== Caenorhabditis elegans sel-1 – S5 DRBM domain-containing protein [G5EFG0] ==

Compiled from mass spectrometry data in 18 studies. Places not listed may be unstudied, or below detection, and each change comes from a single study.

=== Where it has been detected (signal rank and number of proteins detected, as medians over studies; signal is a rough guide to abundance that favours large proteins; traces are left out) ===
• young adult  no. 1400 of 5200 (2 studies, 940 to 1900)
• intestine  no. 1100 of 2100 (1 study)
• whole animal  no. 1800 of 5500 (2 studies, 1700 to 1900)
• larva  no. 1600 of 3300 (1 study)
• whole body  no. 2300 of 5100 (4 studies, 2100 to 3200)
• whole organism  no. 2300 of 4100 (6 studies, 1900 to 2700)

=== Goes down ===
• insoluble fraction of lysate from non-synchronized hsp-17 deletion Caenorhabditis elegans heated at 37 °C | added Sip1 vs no added chaperone | 2.3-fold (n=4)

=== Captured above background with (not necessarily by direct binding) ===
• TurboID proximity-labelling pull-downs from adult Caenorhabditis elegans | TurboID::PRG-1 pull-down vs TurboID::PIE-1 3'UTR control | quantified only in PRG-1 bait (n=3)

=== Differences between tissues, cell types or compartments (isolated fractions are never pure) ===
• Caenorhabditis elegans | gonad vs intestine, single-worm tissue | quantified only in intestine, 1 worm (n=6)
• Caenorhabditis elegans | gonad vs intestine, tissue pooled from five worms | 11-fold lower (n=4)
• Caenorhabditis elegans | gonad vs intestine | 7-fold lower (n=3)